== CTHT_0019150, AP complex subunit beta in Chaetomium thermophilum [G0S302] ==

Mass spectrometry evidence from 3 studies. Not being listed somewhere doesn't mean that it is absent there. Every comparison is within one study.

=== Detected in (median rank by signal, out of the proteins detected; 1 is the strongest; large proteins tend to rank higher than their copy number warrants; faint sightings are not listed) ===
* mycelium: #740 of 3700 (1 study)
* cultured cells: #1400 of 5000 (1 study)

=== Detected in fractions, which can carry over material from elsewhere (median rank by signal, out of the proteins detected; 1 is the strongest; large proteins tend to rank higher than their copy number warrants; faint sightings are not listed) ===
* cultured cells, high-molecular-weight SEC fractions: #640 of 3000 (1 study)